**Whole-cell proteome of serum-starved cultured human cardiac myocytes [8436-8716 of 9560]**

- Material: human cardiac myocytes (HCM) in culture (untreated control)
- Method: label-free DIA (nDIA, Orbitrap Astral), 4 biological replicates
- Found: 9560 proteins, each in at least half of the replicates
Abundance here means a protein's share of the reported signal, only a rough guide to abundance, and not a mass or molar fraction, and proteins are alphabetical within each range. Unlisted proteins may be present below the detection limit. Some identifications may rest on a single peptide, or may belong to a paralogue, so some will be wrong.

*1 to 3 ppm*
{"Gene name": "AASDH", "Protein id": "Q4L235"}
{"Gene name": "ABRAXAS1", "Protein id": "Q6UWZ7"}
{"Gene name": "ACAP3", "Protein id": "Q96P50"}
{"Gene name": "ACCS", "Protein id": "Q96QU6"}
{"Gene name": "ACVRL1", "Protein id": "P37023"}
{"Gene name": "ADAM23", "Protein id": "O75077"}
{"Gene name": "ADAMTS5", "Protein id": "Q9UNA0"}
{"Gene name": "ADARB1", "Protein id": "P78563"}
{"Gene name": "ADCK1", "Protein id": "Q86TW2"}
{"Gene name": "ADCY7", "Protein id": "P51828"}
{"Gene name": "ADIPOR1", "Protein id": "Q96A54"}
{"Gene name": "ADNP2", "Protein id": "Q6IQ32"}
{"Gene name": "AGMAT", "Protein id": "Q9BSE5"}
{"Gene name": "AGMO", "Protein id": "Q6ZNB7"}
{"Gene name": "ALKBH3", "Protein id": "Q96Q83"}
{"Gene name": "ANKRD16", "Protein id": "Q6P6B7"}
{"Gene name": "ANKRD49", "Protein id": "Q8WVL7"}
{"Gene name": "ARHGAP44", "Protein id": "Q17R89"}
{"Gene name": "ASNSD1", "Protein id": "Q9NWL6"}
{"Gene name": "ASPHD2", "Protein id": "Q6ICH7"}
{"Gene name": "B3GNT8", "Protein id": "Q7Z7M8"}
{"Gene name": "B3GNT9", "Protein id": "Q6UX72"}
{"Gene name": "B4GALT5", "Protein id": "O43286"}
{"Gene name": "BANP", "Protein id": "Q8N9N5"}
{"Gene name": "BAP1", "Protein id": "Q92560"}
{"Gene name": "BCL9", "Protein id": "O00512"}
{"Gene name": "BEND3", "Protein id": "Q5T5X7"}
{"Gene name": "C18orf32", "Protein id": "Q8TCD1"}
{"Gene name": "C1orf21", "Protein id": "Q9H246"}
{"Gene name": "C1QTNF6", "Protein id": "Q9BXI9"}
{"Gene name": "C2CD2L", "Protein id": "O14523"}
{"Gene name": "CACNA1C", "Protein id": "Q13936"}
{"Gene name": "CCBE1", "Protein id": "Q6UXH8"}
{"Gene name": "CCDC71", "Protein id": "Q8IV32"}
{"Gene name": "CD302", "Protein id": "Q8IX05"}
{"Gene name": "CDC42SE1", "Protein id": "Q9NRR8"}
{"Gene name": "CDH5", "Protein id": "P33151"}
{"Gene name": "CDKN2B", "Protein id": "P42772"}
{"Gene name": "CDPF1", "Protein id": "Q6NVV7"}
{"Gene name": "CENATAC", "Protein id": "Q86UT8"}
{"Gene name": "CENPL", "Protein id": "Q8N0S6"}
{"Gene name": "CENPU", "Protein id": "Q71F23"}
{"Gene name": "CEP120", "Protein id": "Q8N960"}
{"Gene name": "CETN3", "Protein id": "O15182"}
{"Gene name": "CFAP97", "Protein id": "Q9P2B7"}
{"Gene name": "CHD9", "Protein id": "Q3L8U1"}
{"Gene name": "CHIC2", "Protein id": "Q9UKJ5"}
{"Gene name": "CHST3", "Protein id": "Q7LGC8"}
{"Gene name": "CKAP2", "Protein id": "Q8WWK9"}
{"Gene name": "CLEC3B", "Protein id": "P05452"}
{"Gene name": "CLIP4", "Protein id": "Q8N3C7"}
{"Gene name": "CLUAP1", "Protein id": "Q96AJ1"}
{"Gene name": "CMTM4", "Protein id": "Q8IZR5"}
{"Gene name": "COA1", "Protein id": "Q9GZY4"}
{"Gene name": "COL22A1", "Protein id": "Q8NFW1"}
{"Gene name": "COL7A1", "Protein id": "Q02388"}
{"Gene name": "COLGALT2", "Protein id": "Q8IYK4"}
{"Gene name": "CRY2", "Protein id": "Q49AN0"}
{"Gene name": "CUL9", "Protein id": "Q8IWT3"}
{"Gene name": "DEF8", "Protein id": "Q6ZN54"}
{"Gene name": "DHX58", "Protein id": "Q96C10"}
{"Gene name": "DIXDC1", "Protein id": "Q155Q3"}
{"Gene name": "DNAJC15", "Protein id": "Q9Y5T4"}
{"Gene name": "DOCK8", "Protein id": "Q8NF50"}
{"Gene name": "EEF1AKMT1", "Protein id": "Q8WVE0"}
{"Gene name": "EEPD1", "Protein id": "Q7L9B9"}
{"Gene name": "EFS", "Protein id": "O43281"}
{"Gene name": "EMCN", "Protein id": "Q9ULC0"}
{"Gene name": "ENPEP", "Protein id": "Q07075"}
{"Gene name": "EPHA5", "Protein id": "P54756"}
{"Gene name": "ERICH1", "Protein id": "Q86X53"}
{"Gene name": "ESRRB", "Protein id": "O95718"}
{"Gene name": "FAM118A", "Protein id": "Q9NWS6"}
{"Gene name": "FAM171B", "Protein id": "Q6P995"}
{"Gene name": "FAM185A", "Protein id": "Q8N0U4"}
{"Gene name": "FAM20A", "Protein id": "Q96MK3"}
{"Gene name": "FAM3A", "Protein id": "P98173"}
{"Gene name": "FAM53C", "Protein id": "Q9NYF3"}
{"Gene name": "FANCA", "Protein id": "O15360"}
{"Gene name": "FASTK", "Protein id": "Q14296"}
{"Gene name": "FERMT3", "Protein id": "Q86UX7"}
{"Gene name": "FICD", "Protein id": "Q9BVA6"}
{"Gene name": "FIRRM", "Protein id": "Q9NSG2"}
{"Gene name": "FMOD", "Protein id": "Q06828"}
{"Gene name": "FUOM", "Protein id": "A2VDF0"}
{"Gene name": "FUT4", "Protein id": "P22083"}
{"Gene name": "GAB2", "Protein id": "Q9UQC2"}
{"Gene name": "GAL3ST4", "Protein id": "Q96RP7"}
{"Gene name": "GATA4", "Protein id": "P43694"}
{"Gene name": "GCNT1", "Protein id": "Q02742"}
{"Gene name": "GLB1L", "Protein id": "Q6UWU2"}
{"Gene name": "GLIS3", "Protein id": "Q8NEA6"}
{"Gene name": "GLRX2", "Protein id": "Q9NS18"}
{"Gene name": "GNA14", "Protein id": "O95837"}
{"Gene name": "GNB5", "Protein id": "O14775"}
{"Gene name": "GNPTAB", "Protein id": "Q3T906"}
{"Gene name": "GPR155", "Protein id": "Q7Z3F1"}
{"Gene name": "GRAMD1C", "Protein id": "Q8IYS0"}
{"Gene name": "GRPEL2", "Protein id": "Q8TAA5"}
{"Gene name": "GSE1", "Protein id": "Q14687"}
{"Gene name": "GSTA1", "Protein id": "P08263"}
{"Gene name": "GYG2", "Protein id": "O15488"}
{"Gene name": "HEMK1", "Protein id": "Q9Y5R4"}
{"Gene name": "HLA-DRA", "Protein id": "P01903"}
{"Gene name": "HMGCR", "Protein id": "P04035"}
{"Gene name": "ICE1", "Protein id": "Q9Y2F5"}
{"Gene name": "IGF2", "Protein id": "P01344"}
{"Gene name": "IKBKE", "Protein id": "Q14164"}
{"Gene name": "IL10RB", "Protein id": "Q08334"}
{"Gene name": "IL4R", "Protein id": "P24394"}
{"Gene name": "JCAD", "Protein id": "Q9P266"}
{"Gene name": "KATNIP", "Protein id": "O60303"}
{"Gene name": "KBTBD4", "Protein id": "Q9NVX7"}
{"Gene name": "KCTD16", "Protein id": "Q68DU8"}
{"Gene name": "KIF17", "Protein id": "Q9P2E2"}
{"Gene name": "KITLG", "Protein id": "P21583"}
{"Gene name": "KLF12", "Protein id": "Q9Y4X4"}
{"Gene name": "KLHL26", "Protein id": "Q53HC5"}
{"Gene name": "KLHL36", "Protein id": "Q8N4N3"}
{"Gene name": "LARGE1", "Protein id": "O95461"}
{"Gene name": "LDHD", "Protein id": "Q86WU2"}
{"Gene name": "LEPROT", "Protein id": "O15243"}
{"Gene name": "LEPROTL1", "Protein id": "O95214"}
{"Gene name": "LIFR", "Protein id": "P42702"}
{"Gene name": "LRRC28", "Protein id": "Q86X40"}
{"Gene name": "LRRN4CL", "Protein id": "Q8ND94"}
{"Gene name": "LY96", "Protein id": "Q9Y6Y9"}
{"Gene name": "MAPK11", "Protein id": "Q15759"}
{"Gene name": "MAPT", "Protein id": "P10636"}
{"Gene name": "MAST1", "Protein id": "Q9Y2H9"}
{"Gene name": "MBLAC1", "Protein id": "A4D2B0"}
{"Gene name": "MED21", "Protein id": "Q13503"}
{"Gene name": "MED7", "Protein id": "O43513"}
{"Gene name": "MELK", "Protein id": "Q14680"}
{"Gene name": "METTL22", "Protein id": "Q9BUU2"}
{"Gene name": "METTL8", "Protein id": "Q9H825"}
{"Gene name": "MEX3C", "Protein id": "Q5U5Q3"}
{"Gene name": "MFSD14A", "Protein id": "Q96MC6"}
{"Gene name": "MFSD9", "Protein id": "Q8NBP5"}
{"Gene name": "MINDY2", "Protein id": "Q8NBR6"}
{"Gene name": "MITF", "Protein id": "O75030"}
{"Gene name": "MOCOS", "Protein id": "Q96EN8"}
{"Gene name": "MREG", "Protein id": "Q8N565"}
{"Gene name": "MUS81", "Protein id": "Q96NY9"}
{"Gene name": "MYL4", "Protein id": "P12829"}
{"Gene name": "NCBP2AS2", "Protein id": "Q69YL0"}
{"Gene name": "NEDD9", "Protein id": "Q14511"}
{"Gene name": "NFATC3", "Protein id": "Q12968"}
{"Gene name": "NFKBIE", "Protein id": "O00221"}
{"Gene name": "NIPA1", "Protein id": "Q7RTP0"}
{"Gene name": "NLGN1", "Protein id": "Q8N2Q7"}
{"Gene name": "NPRL2", "Protein id": "Q8WTW4"}
{"Gene name": "NTHL1", "Protein id": "P78549"}
{"Gene name": "NUSAP1", "Protein id": "Q9BXS6"}
{"Gene name": "OLFML1", "Protein id": "Q6UWY5"}
{"Gene name": "OSR2", "Protein id": "Q8N2R0"}
{"Gene name": "OXTR", "Protein id": "P30559"}
{"Gene name": "P4HA3", "Protein id": "Q7Z4N8"}
{"Gene name": "PABPC5", "Protein id": "Q96DU9"}
{"Gene name": "PARP2", "Protein id": "Q9UGN5"}
{"Gene name": "PCBP4", "Protein id": "P57723"}
{"Gene name": "PCDHB8", "Protein id": "Q9UN66"}
{"Gene name": "PDLIM3", "Protein id": "Q53GG5"}
{"Gene name": "PEAR1", "Protein id": "Q5VY43"}
{"Gene name": "PHF12", "Protein id": "Q96QT6"}
{"Gene name": "PHLPP1", "Protein id": "O60346"}
{"Gene name": "PICK1", "Protein id": "Q9NRD5"}
{"Gene name": "PKIA", "Protein id": "P61925"}
{"Gene name": "PLCG2", "Protein id": "P16885"}
{"Gene name": "PLEKHA4", "Protein id": "Q9H4M7"}
{"Gene name": "PLEKHA8", "Protein id": "Q96JA3"}
{"Gene name": "PLXNB1", "Protein id": "O43157"}
{"Gene name": "POLD4", "Protein id": "Q9HCU8"}
{"Gene name": "PPP1R14A", "Protein id": "Q96A00"}
{"Gene name": "PPP2R3C", "Protein id": "Q969Q6"}
{"Gene name": "PPTC7", "Protein id": "Q8NI37"}
{"Gene name": "PRIMPOL", "Protein id": "Q96LW4"}
{"Gene name": "PRPF40B", "Protein id": "Q6NWY9"}
{"Gene name": "PTPN3", "Protein id": "P26045"}
{"Gene name": "PUSL1", "Protein id": "Q8N0Z8"}
{"Gene name": "RAB11FIP2", "Protein id": "Q7L804"}
{"Gene name": "RAD51C", "Protein id": "O43502"}
{"Gene name": "RDH5", "Protein id": "Q92781"}
{"Gene name": "RELN", "Protein id": "P78509"}
{"Gene name": "REX1BD", "Protein id": "Q96EN9"}
{"Gene name": "RFXAP", "Protein id": "O00287"}
{"Gene name": "RGS19", "Protein id": "P49795"}
{"Gene name": "RHOD", "Protein id": "O00212"}
{"Gene name": "RNF10", "Protein id": "Q8N5U6"}
{"Gene name": "RNF121", "Protein id": "Q9H920"}
{"Gene name": "RNF138", "Protein id": "Q8WVD3"}
{"Gene name": "RNF216", "Protein id": "Q9NWF9"}
{"Gene name": "RNF24", "Protein id": "Q9Y225"}
{"Gene name": "RNF41", "Protein id": "Q9H4P4"}
{"Gene name": "RNF7", "Protein id": "Q9UBF6"}
{"Gene name": "RTL8B", "Protein id": "Q17RB0"}
{"Gene name": "RUBCN", "Protein id": "Q92622"}
{"Gene name": "RWDD2A", "Protein id": "Q9UIY3"}
{"Gene name": "RWDD3", "Protein id": "Q9Y3V2"}
{"Gene name": "SCLT1", "Protein id": "Q96NL6"}
{"Gene name": "SCUBE3", "Protein id": "Q8IX30"}
{"Gene name": "SEMA3A", "Protein id": "Q14563"}
{"Gene name": "SFT2D1", "Protein id": "Q8WV19"}
{"Gene name": "SGCB", "Protein id": "Q16585"}
{"Gene name": "SGSM3", "Protein id": "Q96HU1"}
{"Gene name": "SH3BP5", "Protein id": "O60239"}
{"Gene name": "SIPA1L2", "Protein id": "Q9P2F8"}
{"Gene name": "SLC25A35", "Protein id": "Q3KQZ1"}
{"Gene name": "SLC2A12", "Protein id": "Q8TD20"}
{"Gene name": "SLC35F2", "Protein id": "Q8IXU6"}
{"Gene name": "SLC35F5", "Protein id": "Q8WV83"}
{"Gene name": "SLC39A13", "Protein id": "Q96H72"}
{"Gene name": "SLC7A6OS", "Protein id": "Q96CW6"}
{"Gene name": "SLC9A8", "Protein id": "Q9Y2E8"}
{"Gene name": "SMAGP", "Protein id": "Q0VAQ4"}
{"Gene name": "SOCS5", "Protein id": "O75159"}
{"Gene name": "SOCS6", "Protein id": "O14544"}
{"Gene name": "SPEG", "Protein id": "Q15772"}
{"Gene name": "SPINDOC", "Protein id": "Q9BUA3"}
{"Gene name": "SPRY1", "Protein id": "O43609"}
{"Gene name": "SPSB1", "Protein id": "Q96BD6"}
{"Gene name": "SSBP2", "Protein id": "P81877"}
{"Gene name": "STARD10", "Protein id": "Q9Y365"}
{"Gene name": "STIMATE", "Protein id": "Q86TL2"}
{"Gene name": "STK16", "Protein id": "O75716"}
{"Gene name": "STX11", "Protein id": "O75558"}
{"Gene name": "SUV39H2", "Protein id": "Q9H5I1"}
{"Gene name": "TENT5A", "Protein id": "Q96IP4"}
{"Gene name": "TERF1", "Protein id": "P54274"}
{"Gene name": "TGIF1", "Protein id": "Q15583"}
{"Gene name": "THAP4", "Protein id": "Q8WY91"}
{"Gene name": "TICAM2", "Protein id": "Q86XR7"}
{"Gene name": "TMEM138", "Protein id": "Q9NPI0"}
{"Gene name": "TMEM260", "Protein id": "Q9NX78"}
{"Gene name": "TMEM268", "Protein id": "Q5VZI3"}
{"Gene name": "TMEM53", "Protein id": "Q6P2H8"}
{"Gene name": "TMEM54", "Protein id": "Q969K7"}
{"Gene name": "TMEM67", "Protein id": "Q5HYA8"}
{"Gene name": "TMEM98", "Protein id": "Q9Y2Y6"}
{"Gene name": "TNFRSF10A", "Protein id": "O00220"}
{"Gene name": "TNFRSF21", "Protein id": "O75509"}
{"Gene name": "TNKS", "Protein id": "O95271"}
{"Gene name": "TOP3A", "Protein id": "Q13472"}
{"Gene name": "TOR4A", "Protein id": "Q9NXH8"}
{"Gene name": "TRAF1", "Protein id": "Q13077"}
{"Gene name": "TRAK1", "Protein id": "Q9UPV9"}
{"Gene name": "TRAK2", "Protein id": "O60296"}
{"Gene name": "TRERF1", "Protein id": "Q96PN7"}
{"Gene name": "TRIM13", "Protein id": "O60858"}
{"Gene name": "TSHZ3", "Protein id": "Q63HK5"}
{"Gene name": "TTYH2", "Protein id": "Q9BSA4"}
{"Gene name": "UBASH3A", "Protein id": "P57075"}
{"Gene name": "UIMC1", "Protein id": "Q96RL1"}
{"Gene name": "USP35", "Protein id": "Q9P2H5"}
{"Gene name": "VEGFB", "Protein id": "P49765"}
{"Gene name": "VEPH1", "Protein id": "Q14D04"}
{"Gene name": "VRK3", "Protein id": "Q8IV63"}
{"Gene name": "VSIR", "Protein id": "Q9H7M9"}
{"Gene name": "VSNL1", "Protein id": "P62760"}
{"Gene name": "WDR25", "Protein id": "Q64LD2"}
{"Gene name": "WDR53", "Protein id": "Q7Z5U6"}
{"Gene name": "WDR5B", "Protein id": "Q86VZ2"}
{"Gene name": "WDR83", "Protein id": "Q9BRX9"}
{"Gene name": "WHR1", "Protein id": "P49842"}
{"Gene name": "XIRP1", "Protein id": "Q702N8"}
{"Gene name": "YJU2B", "Protein id": "P13994"}
{"Gene name": "ZBED1", "Protein id": "O96006"}
{"Gene name": "ZBTB3", "Protein id": "Q9H5J0"}
{"Gene name": "ZBTB40", "Protein id": "Q9NUA8"}
{"Gene name": "ZFP3", "Protein id": "Q96NJ6"}
{"Gene name": "ZHX1-C8orf76", "Protein id": "Q96EF9"}
{"Gene name": "ZMAT3", "Protein id": "Q9HA38"}
{"Gene name": "ZNF136", "Protein id": "P52737"}
{"Gene name": "ZNF14", "Protein id": "P17017"}
{"Gene name": "ZNF189", "Protein id": "O75820"}
{"Gene name": "ZNF561", "Protein id": "Q8N587"}
{"Gene name": "ZNF597", "Protein id": "Q96LX8"}
{"Gene name": "ZNF721", "Protein id": "Q8TF20"}
{"Gene name": "ZNF777", "Protein id": "Q9ULD5"}
{"Gene name": "ZNRF1", "Protein id": "Q8ND25"}
{"Gene name": "ZSCAN18", "Protein id": "Q8TBC5"}